== Bifunctional 4-hydroxy-4-methyl-2-oxoglutarate aldolase/oxaloacetate decarboxylase (orf19.12359) in Candida albicans [Q5AP69] ==

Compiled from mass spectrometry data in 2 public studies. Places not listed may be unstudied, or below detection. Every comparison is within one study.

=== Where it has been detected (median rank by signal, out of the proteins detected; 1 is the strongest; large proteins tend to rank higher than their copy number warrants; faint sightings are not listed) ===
- cultured cells  rank 2100 of 3300 (1 study)
- bone marrow-derived macrophages (Mus musculus with Candida albicans)  rank 5200 of 9300 (1 study)

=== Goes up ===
- Lee medium vs YNB minimal medium — Candida albicans SC5314 cells — 3.3-fold (n=4)